== Equus caballus Histone-lysine N-methyltransferase SETD7 (SETD7) ==

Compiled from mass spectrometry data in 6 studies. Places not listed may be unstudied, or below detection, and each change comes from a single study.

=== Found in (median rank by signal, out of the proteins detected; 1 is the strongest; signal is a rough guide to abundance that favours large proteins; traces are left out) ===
- superficial digital flexor tendon [rank 1300 of 4600 (1 study)]
- left atrium [rank 1200 of 3100 (3 studies, 1100 to 2000)]
- common digital extensor tendon [rank 1500 of 3800 (1 study)]
- right atrium [rank 1600 of 3900 (2 studies, 1200 to 2000)]
- deep digital flexor tendon [rank 1700 of 3900 (1 study)]
- articular cartilage [rank 1600 of 3000 (1 study)]
- left ventricle [rank 1700 of 3600 (2 studies, 1200 to 2300)]
- right ventricle [rank 2100 of 4600 (1 study)]
- myofibroblasts [rank 1800 of 3200 (1 study)]